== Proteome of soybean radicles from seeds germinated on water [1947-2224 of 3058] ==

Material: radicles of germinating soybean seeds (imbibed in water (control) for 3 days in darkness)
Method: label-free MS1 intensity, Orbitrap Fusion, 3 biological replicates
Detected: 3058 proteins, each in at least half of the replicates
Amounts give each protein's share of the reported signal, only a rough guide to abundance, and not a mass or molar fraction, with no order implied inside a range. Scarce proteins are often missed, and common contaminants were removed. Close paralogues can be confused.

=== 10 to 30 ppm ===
id	protein_name
A0MZ84	Ferritin
ACCB-1	Biotin carboxyl carrier protein of acetyl-CoA carboxylase, chloroplastic
accB-2	Biotin carboxyl carrier protein of acetyl-CoA carboxylase
accD	Acetyl-coenzyme A carboxylase carboxyl transferase subunit beta, chloroplastic
ALDH2C1	Aldehyde dehydrogenase 1
AOC4	Allene oxide cyclase 4
C6SV88	Peptidylprolyl isomerase
C6SVB9	Outer envelope pore protein 16, chloroplastic
C6SX10	Mitochondrial fission 1 protein
C6SXA1	Co-chaperone protein p23
C6SXS1	Ribosomal protein L15
C6SY16	Sm domain-containing protein
C6SY71	Ribosomal eL28/Mak16 domain-containing protein
C6SZ01	Uncharacterized protein
C6SZ90	RRM domain-containing protein
C6SZG4	NADH dehydrogenase [ubiquinone] 1 beta subcomplex subunit 3-B
C6SZI6	Lipocalin/cytosolic fatty-acid binding domain-containing protein
C6SZN7	Thioredoxin
C6T0C7	Uncharacterized protein
C6T1D1	Mitochondrial pyruvate carrier
C6T1U5	Mitochondrial pyruvate carrier
C6T1V4	Nucleoside diphosphate kinase
C6T2P2	Cytochrome c oxidase subunit 5C
C6T3Y4	Uncharacterized protein
C6T500	Uncharacterized protein
C6T899	Soyasapogenol B glucuronide galactosyltransferase
C6T8B0	Elongation factor 1-gamma
C6TAV3	Eukaryotic translation initiation factor 2 subunit beta
C6TAX0	protein disulfide-isomerase
C6TC46	Thioredoxin domain-containing protein
C6TCY4	Uncharacterized protein
C6TGK4	Enoyl reductase (ER) domain-containing protein
C6TGQ0	C2H2-type domain-containing protein
C6TGV1	3-isopropylmalate dehydrogenase
C6TH89	glycerol-1-phosphatase
C6THB8	Ubiquitin-like modifier-activating enzyme 5
C6THU1	Uncharacterized protein
C6TI60	J domain-containing protein
C6TJF6	Annexin
C6TJP6	Uncharacterized protein
C6TLY1	Dienelactone hydrolase domain-containing protein
C6TM01	NADP-dependent oxidoreductase domain-containing protein
C6TMK3	Cysteine proteinase inhibitor
C6TNG2	S-adenosylmethionine synthase
FER2-1	Ferritin
GLYMA_01G208600	Agenet domain-containing protein
GLYMA_01G211700	EF-hand domain-containing protein
GLYMA_01G245600	DNAJ-containing protein X-domain domain-containing protein
GLYMA_02G049500	Peptidyl-prolyl cis-trans isomerase
GLYMA_02G145300	Methylcrotonoyl-CoA carboxylase subunit alpha, mitochondrial
GLYMA_02G228100	Asparagine synthetase [glutamine-hydrolyzing]
GLYMA_02G254500	Signal peptidase complex subunit 2
GLYMA_03G110200	Uncharacterized protein
GLYMA_03G144500	Uncharacterized protein
GLYMA_04G193400	Glyceraldehyde-3-phosphate dehydrogenase
GLYMA_05G058700	MSP domain-containing protein
GLYMA_05G171400	DNA damage-binding protein 1
GLYMA_05G208700	Aquaporin PIP1-5
GLYMA_05G214200	V-type proton ATPase subunit E
GLYMA_06G156400	RCC1-like domain-containing protein
GLYMA_07G193600	Tyrosinase copper-binding domain-containing protein
GLYMA_08G035400	Lactoylglutathione lyase
GLYMA_09G134500	C2 domain-containing protein
GLYMA_09G232500	Signal recognition particle 14 kDa protein
GLYMA_10G016200	fumarate hydratase
GLYMA_10G044000	ADF-H domain-containing protein
GLYMA_10G069600	Ras-related protein RABA1f
GLYMA_11G015100	11-beta-hydroxysteroid dehydrogenase-like 5
GLYMA_12G019900	NAD-dependent epimerase/dehydratase domain-containing protein
GLYMA_12G078100	RuBisCO large subunit-binding protein subunit alpha, chloroplastic
GLYMA_12G146100	UspA domain-containing protein
GLYMA_12G177500	ABC transporter domain-containing protein
GLYMA_13G072500	Nudix hydrolase domain-containing protein
GLYMA_13G176000	SHSP domain-containing protein
GLYMA_14G058300	Clathrin heavy chain
GLYMA_15G105100	DUF3700 domain-containing protein
GLYMA_15G115500	Inositol-1-monophosphatase
GLYMA_16G008900	Uncharacterized protein
GLYMA_16G013900	alanine transaminase
GLYMA_16G066200	Succinate dehydrogenase [ubiquinone] iron-sulfur subunit, mitochondrial
GLYMA_17G136100	ATP-dependent Clp protease proteolytic subunit
GLYMA_17G143200	Ribosomal protein L15
GLYMA_18G130500	pyruvate dehydrogenase (acetyl-transferring)
GLYMA_18G187600	NADP-dependent oxidoreductase domain-containing protein
GLYMA_19G067800	HIT domain-containing protein
GLYMA_19G242200	Proteasome subunit beta
GLYMA_20G015100	Carboxypeptidase
GLYMA_20G073900	CP-type G domain-containing protein
GLYMA_20G124000	BRO1 domain-containing protein
GLYMA_20G176100	Isoliquiritigenin 2'-O-methyltransferase
GmCHR6	Chalcone reductase
Gmhsp22.3	Hsp22.3
GSTF7	Phi class glutathione S-transferase
HIR4	Hypersensitive induced reaction protein 4
IMaT3	Isoflavone malonyltransferase IMaT3
KASI	Beta-ketoacyl-ACP synthetase I
LOC100305891	Low-density receptor-like protein
LOC100306133	Lipocalin/cytosolic fatty-acid binding domain-containing protein
LOC100306212	MPN domain-containing protein
LOC100306603	UMP-CMP kinase
LOC100499667	RNA polymerase subunit H/Rpb5 C-terminal domain-containing protein
LOC100499710	Pollen-specific protein C13
LOC100499726	Non-specific lipid-transfer protein
LOC100499920	Ribosomal protein L19
LOC100500074	BOS complex subunit TMEM147
LOC100500078	X8 domain-containing protein
LOC100500103	Glutaredoxin
LOC100500257	Uncharacterized protein
LOC100500288	Endoplasmic reticulum transmembrane protein
LOC100500495	Succinate dehydrogenase assembly factor 2, mitochondrial
LOC100500583	Ferredoxin
LOC100527187	RRM domain-containing protein
LOC100527237	Uncharacterized protein
LOC100527245	Uncharacterized protein
LOC100527796	Ribosome biogenesis regulatory protein
LOC100775472	60S ribosomal protein L7a
LOC100776258	Protein EXORDIUM-like 2
LOC100776327	Aspartic proteinase
LOC100778302	Arf-GAP domain-containing protein
LOC100778421	Saposin B-type domain-containing protein
LOC100778495	Xylulose kinase
LOC100778853	Coatomer subunit alpha
LOC100779047	DNA-directed RNA polymerase RpoA/D/Rpb3-type domain-containing protein
LOC100779549	MPN domain-containing protein
LOC100779559	RCC1-like domain-containing protein
LOC100779608	TOG domain-containing protein
LOC100780043	Methyltransferase
LOC100780886	Uncharacterized protein
LOC100781158	Pyruvate kinase
LOC100781326	Coiled-coil domain-containing protein
LOC100781534	RRM domain-containing protein
LOC100781568	NADPH--cytochrome P450 reductase
LOC100782211	MalT-like TPR region domain-containing protein
LOC100782402	Uncharacterized protein
LOC100782407	F1F0-ATPase inhibitor protein
LOC100782678	3-hydroxyisobutyrate dehydrogenase-like 1, mitochondrial
LOC100782686	Protein HEAT INTOLERANT 4-like
LOC100783637	Uncharacterized protein
LOC100783753	Saccharopine dehydrogenase NADP binding domain-containing protein
LOC100783774	Phosphotransferase
LOC100783822	Heat shock cognate 70 kDa protein
LOC100783978	GBF-interacting protein 1 N-terminal domain-containing protein
LOC100784075	Uncharacterized protein
LOC100784312	Serine/threonine-protein phosphatase
LOC100784396	PB1 domain-containing protein
LOC100784609	RRM domain-containing protein
LOC100784665	EF-hand domain-containing protein
LOC100785022	Methionine aminopeptidase
LOC100785260	Coatomer subunit delta
LOC100785346	Clp R domain-containing protein
LOC100785725	cysteine desulfurase
LOC100786534	Nucleoporin autopeptidase
LOC100786707	CRAL-TRIO domain-containing protein
LOC100787076	ENTH domain-containing protein
LOC100787332	Mitochondrial carnitine/acylcarnitine carrier-like protein
LOC100787962	NECAP PHear domain-containing protein
LOC100788117	Single-stranded DNA binding protein Ssb-like OB fold domain-containing protein
LOC100788150	Vesicle-fusing ATPase
LOC100788418	Eukaryotic translation initiation factor 3 subunit E
LOC100788825	Cytochrome b5 heme-binding domain-containing protein
LOC100789754	Homoserine kinase
LOC100790553	Uncharacterized protein
LOC100790594	Non-haem dioxygenase N-terminal domain-containing protein
LOC100790904	Protein TIC 40, chloroplastic
LOC100791446	NAC-A/B domain-containing protein
LOC100791477	Uncharacterized protein
LOC100791764	Uncharacterized protein
LOC100791801	Coatomer subunit gamma
LOC100791893	PCI domain-containing protein
LOC100791919	Amidophosphoribosyltransferase
LOC100791935	Glycosyltransferase
LOC100792158	DNA/RNA-binding protein Alba-like domain-containing protein
LOC100792563	Beta-ureidopropionase
LOC100792812	Tryptophan synthase
LOC100792906	Complex III subunit 9
LOC100793134	VHS domain-containing protein
LOC100793645	GDSL esterase/lipase APG
LOC100793844	ATP-dependent 6-phosphofructokinase
LOC100794040	Peptidase S9 prolyl oligopeptidase catalytic domain-containing protein
LOC100794266	xyloglucan 6-xylosyltransferase
LOC100794560	Ribosome-recycling factor, chloroplastic
LOC100794691	Complex III subunit II
LOC100794780	T-complex protein 1 subunit beta
LOC100794816	aminocyclopropanecarboxylate oxidase
LOC100794855	NAD(P)-binding domain-containing protein
LOC100795017	protein-serine/threonine phosphatase
LOC100795907	RRM domain-containing protein
LOC100796487	WPP domain-containing protein
LOC100796561	Glycine cleavage system H protein
LOC100796636	Eukaryotic translation initiation factor 4G
LOC100796947	Folate gamma-glutamyl hydrolase
LOC100797179	Signal peptidase I
LOC100797539	Uncharacterized protein
LOC100797745	rRNA biogenesis protein RRP5
LOC100798053	Sulfurtransferase
LOC100798125	Importin subunit alpha
LOC100799179	GH18 domain-containing protein
LOC100799417	Auxin-repressed protein
LOC100799580	Cell division cycle protein 48 homolog
LOC100799793	Malate dehydrogenase
LOC100800696	mitochondrial processing peptidase
LOC100800826	5'-nucleotidase
LOC100801317	TBCC domain-containing protein 1
LOC100801527	Probable N-acetyl-gamma-glutamyl-phosphate reductase, chloroplastic
LOC100801639	3,4-dihydroxy-2-butanone kinase
LOC100801690	PRA1 family protein
LOC100802730	phosphoglucomutase (alpha-D-glucose-1,6-bisphosphate-dependent)
LOC100802877	RRM domain-containing protein
LOC100802903	DNA replication licensing factor MCM7
LOC100803221	Dienelactone hydrolase domain-containing protein
LOC100803366	Uncharacterized protein
LOC100803464	LanC-like protein GCL2
LOC100803795	HP domain-containing protein
LOC100804069	Pentacotripeptide-repeat region of PRORP domain-containing protein
LOC100804294	RRM domain-containing protein
LOC100804314	Uncharacterized protein
LOC100804355	E2 ubiquitin-conjugating enzyme
LOC100804480	Uncharacterized protein
LOC100804563	Sugar phosphate transporter domain-containing protein
LOC100805278	Uncharacterized protein
LOC100805373	ABC transporter domain-containing protein
LOC100805443	Uncharacterized protein
LOC100805784	Glycosyltransferase
LOC100805941	4-hydroxy-3-methylbut-2-enyl diphosphate reductase
LOC100806538	phosphopyruvate hydratase
LOC100806638	RNA helicase
LOC100806656	AAA+ ATPase domain-containing protein
LOC100806914	AP-4 complex subunit epsilon
LOC100807464	AAA+ ATPase domain-containing protein
LOC100807616	O-fucosyltransferase family protein
LOC100807759	TATA element modulatory factor 1 TATA binding domain-containing protein
LOC100807909	MICOS complex subunit MIC60
LOC100808549	Ribosomal protein
LOC100808776	Inosine triphosphate pyrophosphatase
LOC100808986	Uncharacterized protein
LOC100809327	Pyruvate kinase
LOC100809400	NADP-dependent oxidoreductase domain-containing protein
LOC100810288	DNA-directed RNA polymerase subunit beta
LOC100810357	Porphobilinogen deaminase, chloroplastic
LOC100810829	Acyl-coenzyme A oxidase
LOC100811514	Aspartate aminotransferase
LOC100811548	Uncharacterized protein
LOC100811690	AB hydrolase-1 domain-containing protein
LOC100812629	Uncharacterized protein
LOC100813415	Cupin type-1 domain-containing protein
LOC100813940	Protein transport protein SEC23
LOC100813977	Uncharacterized protein
LOC100814032	Mitochondrial adenine nucleotide transporter ADNT1
LOC100814484	U1 small nuclear ribonucleoprotein 70 kDa
LOC100814740	Beta-glucosidase
LOC100814831	Dolichyl-diphosphooligosaccharide--protein glycosyltransferase subunit 2
LOC100816018	dolichyl-diphosphooligosaccharide--protein glycotransferase
LOC100816176	RNA helicase
LOC100816855	Translation elongation factor EF1B beta/delta subunit guanine nucleotide exchange domain-containing protein
LOC100817383	N-acyl-aliphatic-L-amino acid amidohydrolase
LOC100817414	5-oxoprolinase
LOC100817941	26S proteasome non-ATPase regulatory subunit 1 homolog
LOC100818038	ATP-dependent Clp protease proteolytic subunit
LOC100818371	C2 domain-containing protein
LOC100818533	Adenylosuccinate lyase
LOC100818771	UDP-glucuronate decarboxylase
LOC100818855	Uncharacterized protein
LOC100818880	Ribosomal protein L19
LOC100819146	Cellulose synthase
LOC100819339	Srp40 C-terminal domain-containing protein
LOC100819486	Eukaryotic translation initiation factor 3 subunit I
LOC100819533	arginine--tRNA ligase
LOC100819714	Glycine cleavage system P protein
LOC100819875	Proton pump-interactor 1
LOC100820626	Uncharacterized protein
LOC102665888	Sm-like protein LSM2
LOC547734	Uncharacterized protein
odc1	Ornithine decarboxylase
PAL2	Phenylalanine ammonia-lyase
Q9XHC5	Precursor monofunctional aspartokinase
SGF14e	SGF14e
SGF14O	14-3-3 protein SGF14o
SGF14P	14-3-3-like protein